# ZEAMMB73_Zm00001d022622 (3-dehydroquinate synthase chloroplastic), Zea mays

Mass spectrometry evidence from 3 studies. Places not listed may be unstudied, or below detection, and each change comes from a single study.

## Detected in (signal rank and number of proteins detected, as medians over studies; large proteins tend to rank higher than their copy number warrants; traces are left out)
* root [no. 1300 of 3700 (2 studies, 220 to 2400)]
* leaf [no. 970 of 1700 (1 study)]

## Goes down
* roots of greenhouse-grown maize plants inoculated with Andropogon virginicus soil rhizobiota | drought (40% field capacity) vs ambient moisture (80% field capacity), both with autoclaved inoculum | 1.5× (n=3)